== At5g13720 – Uncharacterized protein At5g13720, Arabidopsis thaliana [AT5G13720] ==

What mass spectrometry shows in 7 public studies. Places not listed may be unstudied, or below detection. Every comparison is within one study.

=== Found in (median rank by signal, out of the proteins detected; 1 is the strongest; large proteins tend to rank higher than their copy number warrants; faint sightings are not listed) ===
- leaf | #1800 of 2800 (2 studies, 1600 to 2000)
- whole plant | #2400 of 4500 (2 studies, 1800 to 2900)
- shoot | #3500 of 6100 (2 studies, 2700 to 4300)

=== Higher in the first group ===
- 150 mM NaCl for 2 days vs untreated, in Col-0 [seedlings of Arabidopsis thaliana Col-0]: 3.8× (n=3)